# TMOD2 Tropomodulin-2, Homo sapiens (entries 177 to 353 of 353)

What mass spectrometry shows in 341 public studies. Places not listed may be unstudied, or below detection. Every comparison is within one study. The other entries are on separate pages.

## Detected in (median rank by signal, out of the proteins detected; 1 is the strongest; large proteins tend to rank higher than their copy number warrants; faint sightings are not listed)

prostate cancer cells: rank 4800 of 8400 (2 studies, 3200 to 6400)
BT-549 cells: rank 4600 of 7500 (1 study)
blood outgrowth endothelial cells: rank 4900 of 8300 (1 study)
WM239A cells: rank 4500 of 7200 (1 study)
pancreatic islets: rank 4500 of 6900 (1 study)
HaCaT cells (Homo sapiens with Human alphaherpesvirus 1): rank 4400 of 6600 (1 study)
kidney tubulointerstitium: rank 4500 of 6800 (1 study)
Merkel cell carcinoma xenograft tumor (Homo sapiens with Mus musculus): rank 5600 of 11000 (1 study)
HEK293 cells: rank 4700 of 7300 (7 studies, 2100 to 6400)
MCF7 cells: rank 4800 of 7400 (2 studies, 4000 to 5600)
HEK293 Flp-In cells: rank 5200 of 8400 (1 study)
hTERT RPE-1 cells: rank 5000 of 7800 (2 studies, 4700 to 5300)
SNU-C5 cells: rank 5100 of 8000 (1 study)
cardiac endothelial cells: rank 5500 of 8400 (1 study)
CD4+ T cells: rank 5200 of 7700 (1 study)
PSN1 cells: rank 5700 of 8900 (1 study)
lentoid bodies: rank 5800 of 8700 (1 study)
JJN-3 cells: rank 5800 of 8400 (1 study)
embryoid bodies: rank 6100 of 9000 (1 study)
1321N1 cells: rank 6800 of 11000 (1 study)
colorectal tumor: rank 6700 of 10000 (1 study)
SK-MEL-28 cells: rank 7300 of 11000 (1 study)

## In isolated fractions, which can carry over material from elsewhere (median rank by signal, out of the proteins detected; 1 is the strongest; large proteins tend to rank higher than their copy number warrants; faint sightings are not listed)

cerebral cortex, synaptosomes: rank 120 of 840 (1 study)
cerebral cortex, synaptoneurosomes: rank 310 of 5400 (1 study)
Jurkat cells, extracellular vesicles: rank 300 of 3600 (1 study)
angular gyrus, Sarkosyl-soluble fraction: rank 310 of 4000 (1 study)
frontal cortex, aggregate-depleted supernatant: rank 230 of 1500 (1 study)
iPSC-derived motor neurons, synaptosomes: rank 370 of 3300 (1 study)
hippocampus, extracellular vesicles: rank 190 of 870 (1 study)
hippocampus, lysis buffer extract: rank 430 of 4300 (1 study)
hippocampus, RIPA buffer extract: rank 500 of 4200 (1 study)
brain, extracellular vesicles: rank 380 of 2400 (2 studies, 340 to 420)
foreskin fibroblasts, nucleus: rank 580 of 4500 (1 study)
white matter, extracellular vesicles: rank 520 of 3500 (1 study)
brain, sarkosyl-insoluble fraction: rank 460 of 2500 (1 study)
brain white matter, myelin: rank 700 of 4600 (1 study)
spinal cord, synaptoneurosomes: rank 790 of 5500 (1 study)
cerebral cortex, microvessels: rank 970 of 6100 (1 study)
fetal cortex cerebroids, cellular CHAPS-soluble fraction: rank 710 of 2700 (1 study)
retina, lysis buffer extract: rank 940 of 4400 (1 study)
retina, RIPA buffer extract: rank 1100 of 4600 (1 study)
IMR-90 cells, insoluble fraction: rank 1600 of 7300 (1 study)
foreskin fibroblasts, cytoplasm: rank 1400 of 5900 (1 study)
angular gyrus, sarkosyl-insoluble fraction: rank 1800 of 7500 (1 study)

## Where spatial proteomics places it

cytosol, including cytoskeleton: HCC827 cells, NCI-H322 cells
cytosol: NCI-H1568 cells, NCI-H2009 cells

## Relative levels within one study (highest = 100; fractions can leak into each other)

autonomic ganglia cancer cell lines 100, central nervous system cancer cell lines 61, haematopoietic and lymphoid cancer cell lines 58, thyroid cancer cells 40, down to esophagus cancer cell lines 16
HCC1569 cells 100, LCC2 cells 52, BT-549 cells 23, HCC1954 cells 22, down to SK-BR-3 cells 13
MDA-MB-157 cells 100, SUM149PT cells 78, HCC1143 cells 77, T47D cells 59, down to CAL-51 cells 28
HCC1599 cells 100, HCC2157 cells 81, SUM185PE cells 47, MDA-MB-468 cells 32, down to MDA-MB-453 cells 22
foreskin fibroblasts 100, embryoid bodies 13, induced pluripotent stem cells 11
foreskin fibroblasts 100, embryoid bodies 53, embryonic stem cells 38
foreskin fibroblasts 100, embryoid bodies 74, embryonic stem cells 34
MOLT-13 cells 100, PF-382 cells 97, COG-LL-394h cells 97, COG-LL-356h cells 92, down to KOPN-8 cells 20
TT cells 100, COR-L24 cells 53, KYSE-270 cells 45
SK-N-AS cells 100, CAL-33 cells 97, Jurkat cells 40, HEK293T cells 27
RPE1 cells 100, HEK293T cells 64, U2OS cells 51, HCT116 cells 37
fractions of HEK293T cells: microsomes 100, SEC61b-positive ER membrane vesicles 60, whole 56

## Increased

vemurafenib (24 h) vs untreated [human A375 melanoma cells]: 2.2x (n=3)
ancestral SARS-CoV-2 (3 days) vs not infected [human Calu-3 lung adenocarcinoma cells]: 1.3x (n=3)
alpha variant SARS-CoV-2 (3 days) vs not infected [human Calu-3 lung adenocarcinoma cells]: 1.5x (n=3)
ancestral SARS-CoV-2 (7 days) vs UV-inactivated ancestral virus [human Calu-3 lung adenocarcinoma cells]: 1.4x (n=3)
ancestral SARS-CoV-2 (7 days) vs not infected [human Calu-3 lung adenocarcinoma cells]: 1.3x (n=3)
alpha variant SARS-CoV-2 (7 days) vs not infected [human Calu-3 lung adenocarcinoma cells]: 1.6x (n=3)
day 70 vs day 0 of differentiation [human cerebral organoids derived from stem cells]: 1.8x (n=4)
day 120 vs day 0 of differentiation [human cerebral organoids derived from stem cells]: 1.9x (n=4)
cortical organoids (IDMA medium) vs undifferentiated iPSCs [10-week cortical organoids differentiated from human induced pluripotent stem cells vs human induced pluripotent stem cells (UCLiOO017-A-1 line)]: quantified only in IDMA organoid (n=3)
cortical organoids (BrainPhys medium) vs undifferentiated iPSCs [10-week cortical organoids differentiated from human induced pluripotent stem cells vs human induced pluripotent stem cells (UCLiOO017-A-1 line)]: quantified only in BrainPhys organoid (n=3)
14 days of differentiation (PBS) vs undifferentiated [human neural stem cells differentiated in culture for 14 days vs human neural stem cells in culture]: 5.5x (n=3)
embryoid body differentiation vs undifferentiated stem cells [embryoid bodies differentiated from human H9 embryonic stem cells vs human H9 embryonic stem cells]: 1.4x (n=3)
embryoid body differentiation vs undifferentiated stem cells [embryoid bodies differentiated from human HS980 embryonic stem cells vs human HS980 embryonic stem cells]: 2.1x (n=3)
cPDS vs untreated [human HEK293T cells]: 1.8x (n=5)
MVA infection (18 h) vs mock-infected [human HFFF-TERT telomerase-immortalised foreskin fibroblasts]: 2.1x (n=2)
MVA infection with cytosine arabinoside (18 h) vs mock-infected [human HFFF-TERT telomerase-immortalised foreskin fibroblasts]: 2.1x (n=2)
replicative senescent vs proliferative [NP-40-soluble fraction of human IMR90 lung fibroblasts]: 1.6x (n=4)
Ngn2-induced neurons (18 days) vs hiPSCs [human hiPSC-derived Ngn2-induced neurons vs human hiPSCs]: 25x (n=2)
differentiation time point 10 vs time point 1 [human iPSC-derived NGN2-induced glutamatergic neurons]: 6.2x (n=2)
day 1 vs day 0 of neuronal differentiation [H9 human embryonic stem cells differentiating into induced neurons by NGN2 induction]: 1.6x (n=2)
day 2 vs day 0 of neuronal differentiation [H9 human embryonic stem cells differentiating into induced neurons by NGN2 induction]: 2.2x (n=2)
day 4 vs day 0 of neuronal differentiation [H9 human embryonic stem cells differentiating into induced neurons by NGN2 induction]: 3.2x (n=2)
day 6 vs day 0 of neuronal differentiation [H9 human embryonic stem cells differentiating into induced neurons by NGN2 induction]: 5.5x (n=2); this study has 3 more such comparisons
9 days of differentiation vs undifferentiated iPSCs [human iPSC-derived NGN2-induced glial-free excitatory neurons (igNeurons) differentiated from iPSCs]: 180x (n=3)
day 40 neurons vs undifferentiated iPSCs [human iPSC-derived NGN2-induced glial-free excitatory neurons (igNeurons) differentiated from iPSCs]: 380x (n=3)
day 7 of neuronal induction vs undifferentiated iPSCs [human iPSC-derived cells carrying doxycycline-inducible NGN2, cultured feeder-free]: 50x (n=3)
day 14 of neuronal induction vs undifferentiated iPSCs [human iPSC-derived cells carrying doxycycline-inducible NGN2, cultured feeder-free]: 75x (n=3)
day 3 of neuronal differentiation vs undifferentiated iPSCs [human KOLF2.1J iPSCs differentiated into neurons in culture]: 16x (n=5)
day 7 of neuronal differentiation vs undifferentiated iPSCs [human KOLF2.1J iPSCs differentiated into neurons in culture]: 61x (n=5)
day 10 of neuronal differentiation vs undifferentiated iPSCs [human KOLF2.1J iPSCs differentiated into neurons in culture]: 76x (n=5)
day 14 of neuronal differentiation vs undifferentiated iPSCs [human KOLF2.1J iPSCs differentiated into neurons in culture]: 97x (n=5); this study has 2 more such comparisons
day 5 vs day 0 of doxycycline-induced NGN3 differentiation [human NGN3-inducible iPSC-derived neurons (NGN3m line) differentiated in culture]: quantified only in Day 5 (n=3)
day 5 vs day 3 of doxycycline-induced NGN3 differentiation [human NGN3-inducible iPSC-derived neurons (NGN3m line) differentiated in culture]: 12x (n=3)
pitavastatin (24 h) vs DMSO, in LacZ-expressing cells [chronically BRAF-inhibitor adapted human K029A melanoma cells]: 1.3x (n=3)
CDS2 knockout vs control sgRNA [human K562 leukemia cells]: 2.8x (n=4)
imatinib-resistant ImR vs parental K562, both drug-free [human K562 chronic myeloid leukemia cells and their imatinib-resistant derivative ImR]: 7.2x (n=4)
PUM2 siRNA vs non-targeting siRNA [human KGN granulosa tumor cells]: 1.5x (n=3)
day 15 of differentiation vs day 0, wild type [human LUHMES cells differentiated towards neurons in culture]: quantified only in WT day 15 (n=3)
STARD7 shRNA knockdown vs control shRNA [human MCF7 breast cancer cells]: 1.7x (n=3)
long-term estrogen-deprived (LTED) vs parental, both serum-starved and unstimulated [human MCF7 breast cancer cells]: 24x (n=3)
tamoxifen-resistant (TAMR) vs parental, both serum-starved and unstimulated [human MCF7 breast cancer cells]: 3.6x (n=3)
long-term estrogen deprivation vs parental regular medium [human MCF7 breast cancer cells]: 15x (n=3)
palbociclib (7 days) vs DMSO, in serum-containing medium [human MDA-MB-231 breast cancer cells]: 1.7x (n=2)
E14 (1 µM, 18 h) vs DMSO [human MM.1S multiple myeloma cells]: 1.6x (n=4)
differentiation time point 10 vs time point 1 [human iPSC-derived patterned motor neurons]: 8.1x (n=2)
ZNF217 knockout vs wild type [human RC-K8 lymphoma cell clones]: 3.2x (n=4)
day 3 vs day 0 of neuronal induction, 2D culture [human ReNcell neural stem cells differentiated into neurons]: 2x (n=2)
day 8 vs day 0 of neuronal induction, 2D culture [human ReNcell neural stem cells differentiated into neurons]: 3.4x (n=2)
day 18 vs day 0 of neuronal induction, 2D culture [human ReNcell neural stem cells differentiated into neurons]: 4.1x (n=2)
day 3 vs day 0 of neuronal induction, 3D culture [human ReNcell neural stem cells differentiated into neurons]: 1.8x (n=2); this study has 2 more such comparisons
retinoic acid (7 days) vs vehicle [human SH-SY5Y neuroblastoma cells]: 1.8x (n=3)
differentiated vs undifferentiated, wild type [human SH-SY5Y neuroblastoma cells]: 2x (n=3)
FT671 vs DMSO, undifferentiated [human SH-SY5Y neuroblastoma cells]: 2x (n=3)
differentiation for 10 days vs undifferentiated, wild type [human SH-SY5Y neuroblastoma cells]: 1.6x (n=3)
8 days vs 0 min of differentiation [human pluripotent stem cells differentiating into cerebral organoids]: 2.9x (n=4)
EZH2 inhibitor vs DMSO [human SU-DHL-6 diffuse large B cell lymphoma cells]: 1.7x (n=4)
DOT1L inhibitor plus EZH2 inhibitor vs DMSO [human SU-DHL-6 diffuse large B cell lymphoma cells]: 1.9x (n=4)
day 60 vs day 40 [intact dorsal forebrain-enriched telencephalic organoids grown from human H9 embryonic stem cells]: 1.5x (n=3)
day 90 vs day 60 [intact dorsal forebrain-enriched telencephalic organoids grown from human H9 embryonic stem cells]: 1.3x (n=3)
MVA infection (12 h) vs mock-infected (12 h) [PMA-differentiated human THP-1 macrophages]: 5.3x (n=2)
MVA infection with cytosine arabinoside (12 h) vs mock-infected (12 h) [PMA-differentiated human THP-1 macrophages]: 4.7x (n=2)
10 µM L41 (72 h) vs untreated [human U251 glioblastoma cells]: 1.7x (n=3)
aging vs control [human WI-38 fibroblast cells]: 2.6x

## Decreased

CR-1-31-B (10 nM, 36 h) vs DMSO [human A375 melanoma cells]: 1.7x (n=4)
BRAF-inhibitor-resistant A375R vs parental A375, both DMSO-treated [BRAF-inhibitor-resistant human A375R melanoma cells selected with PLX4032 vs human A375 melanoma cells]: quantified only in A375 DMSO (n=4)
adrenocortical tumour vs normal adrenal tissue [adrenal gland tissue from children]: 2.9x (n=32)
EBV infection (2 days) vs uninfected [primary B cells isolated from human peripheral blood and cultured]: 1.6x (n=3)
EBV infection (4 days) vs uninfected [primary B cells isolated from human peripheral blood and cultured]: 2.1x (n=3)
EBV infection (7 days) vs uninfected [primary B cells isolated from human peripheral blood and cultured]: 2x (n=3)
EBV infection (14 days) vs uninfected [primary B cells isolated from human peripheral blood and cultured]: 1.9x (n=3)
EBV infection (28 days) vs uninfected [primary B cells isolated from human peripheral blood and cultured]: 2x (n=3)
CHIR99021 vs untreated [concentrated conditioned medium of human bone marrow-derived multipotent stromal cells cultured in serum-free medium]: 3.5x (n=4)
IFN-gamma vs untreated [concentrated conditioned medium of human bone marrow-derived multipotent stromal cells cultured in serum-free medium]: 3.9x (n=4)
CHIR99021 plus IFN-gamma vs untreated [concentrated conditioned medium of human bone marrow-derived multipotent stromal cells cultured in serum-free medium]: 3.2x (n=4)
triple-negative breast tumor vs matched adjacent non-tumor tissue [surgically resected breast tissue from patients with triple-negative breast cancer]: 2.5x (n=9)
development group (neonates and infants) vs children and adults [brain microvessels isolated from post-mortem human cortex]: 2.1x (n=10)
colorectal cancer tumor vs adjacent normal tissue [colon tissue from colorectal cancer patients]: 1.7x (n=45)
BRG1 knockout after 8 months vs early time point [human HCT116 colorectal cancer cells]: 1.4x (n=2)
E326K GCase overexpression vs empty vector [human Flp-In T-REx HEK293 cells inducibly expressing V5-FLAG-tagged GCase or empty vector]: 1.4x (n=2)
FLAG-UPF3A overexpression vs wild type [human HEK293 cells]: quantified only in wild type (n=4)
MG132 vs DMSO in cysteine-free medium [human HEK293T cells]: 2.6x (n=4)
MLN4924 vs DMSO in cysteine-free medium [human HEK293T cells]: 1.8x (n=4)
iPSC 201B7 vs parental dermal fibroblasts [human induced pluripotent stem cells 201B7 vs human dermal fibroblasts HDF1388 in culture]: quantified only in Fibroblasts (n=3)
HSV-1 (MOI 1, 5 days) vs mock infection [human iPSC-derived (KOLF2.1J) neurons differentiated for 21 days]: 1.7x (n=3)
chronic BRAF-inhibitor resistant vs parental, both DMSO-treated [human K029A melanoma cells]: 2.1x (n=3)
pitavastatin plus GGPP vs pitavastatin alone, in BRAF-inhibitor resistant cells [human K029A melanoma cells]: 1.4x (n=3)
differentiation day 4 (96 h) vs proliferating myoblasts (day -1) [immortalized human KM155C25 skeletal muscle satellite cells]: 1.4x (n=3)
lung tumor vs normal tumor-adjacent tissue [lung tissue of non-small cell lung cancer patients]: 1.8x (n=25)
CD44 siRNA knockdown vs control [human MDA-MB-231 breast cancer cells]: 1.5x (n=3)
palbociclib (7 days) vs DMSO [serum-free culture medium of human MDA-MB-231 breast cancer cells]: 2x (n=3)
48 h after enzymatic dissociation vs undissociated monolayer [human induced pluripotent stem cell-derived retinal pigment epithelium monolayers]: 1.4x (n=3)
palbociclib alone (enlarged) vs palbociclib plus Torin1 for 6 days [human RPE1 cells arrested in G1 with palbociclib]: 1.6x (n=3)
enlarged cells vs contact-inhibited cells, both in palbociclib for 6 days [human RPE1 cells arrested in G1 with palbociclib]: 1.4x (n=3)
IFNγ priming vs no priming, both infected with EPEC-0 for 2 h [human SNU-C5 colorectal cancer cells]: 1.5x (n=2)
SW620 vs SW480 cells [human SW620 colorectal adenocarcinoma cells vs human SW480 colorectal adenocarcinoma cells]: 1.3x (n=3)
reconditioning with whole blood vs decellularized [tissue-engineered human veins]: 1.4x (n=15)
etoposide-resistant WERI-ETOR vs parental WERI-RB1 [human WERI-RB1 retinoblastoma cells]: 1.8x (n=5)

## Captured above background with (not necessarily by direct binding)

guanidine-extracted ECM-enriched fraction vs tissue lysis buffer soluble fraction [engineered vascular tissues (fibrin-based 3D hydrogels) from primary human aortic smooth muscle cells, deglycosylated]: 6.1x (n=7)
FLAG-BGRL pull-down vs empty vector [anti-FLAG pull-downs from human HCT116 cells]: 3.7x (n=6)
anti-GFP vs anti-IgG pull-down, cells expressing mRFP-Q74 and GFP [immunoprecipitates from human HEK293T cells]: quantified only in anti-GFP, Q74+GFP (n=3)
induced MC089-FLAG pull-down vs empty vector pull-down [anti-FLAG pull-downs from human HEK293T cells]: 2.1x (n=4)
AKAP2 pull-down vs empty vector pull-down [Strep-Tactin pull-downs from human HEK293T cells]: quantified only in AKAP2 bait (n=3)
anti-AAK1 IP from wild-type vs AAK1 knockout cells [anti-AAK1 immunoprecipitates from human hTERT RPE1 cells]: 6.8x (n=4)
anti-phospho-STAT3 (Y705) pull-down vs IgG control pull-down, scrambled siRNA [pull-downs from human primary CD4+ T cells differentiated in culture into Th17 cells]: quantified only in Scrambled pSTAT3 (n=4)

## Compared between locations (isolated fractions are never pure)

density fraction 8 vs fraction 1 [extracellular vesicles isolated by density gradient from postmortem brain tissue of individuals with Alzheimer's disease]: 2.1x lower (n=5)
nucleus vs cytosol, resting cells [Homo sapiens CD4+ T cells]: 2x higher (n=3)
isolated cerebral vessels vs bulk cortical tissue [cortical brain tissue of healthy adult humans]: 5.3x lower (n=4)
fibroblasts vs iPSCs [Homo sapiens]: 9.3x higher (n=3)
foreskin fibroblasts vs H9 embryonic stem cells [Homo sapiens]: 2.5x higher (n=3)
foreskin fibroblasts vs HS980 embryonic stem cells [Homo sapiens]: 2.9x higher (n=3)
nuclear vs cytoplasmic fraction, mock-infected [Homo sapiens foreskin fibroblasts]: 3.6x higher (n=3)
microsomes vs cell lysate [human HEK293T cells expressing cleavable epitope-tagged SEC61b]: 1.7x higher (n=3)
neurites vs somata, wild-type ZNF804A [Homo sapiens iPSC-derived cortical neurons]: 2.1x higher (n=5)
extracellular vesicle fraction vs soluble factor fraction [serum-free conditioned medium of human MRC5 lung fibroblasts]: 14x higher (n=5)
hSYN1::dTomato+ neurons vs SOX2::EGFP+ progenitors at day 40 [Homo sapiens]: 3.2x higher (n=3)
hSYN1::dTomato+ neurons vs SOX2::EGFP+ progenitors at day 60 [Homo sapiens]: 2.6x higher (n=3)
hSYN1::dTomato+ neurons vs SOX2::EGFP+ progenitors at day 90 [Homo sapiens]: 1.9x higher (n=3)
hSYN1::dTomato+ neurons vs SOX2::EGFP+ progenitors at day 120 [Homo sapiens]: 1.9x higher (n=3)
fibroblast-like synoviocytes vs mesenchymal stromal cells [Homo sapiens]: 2x higher (n=5)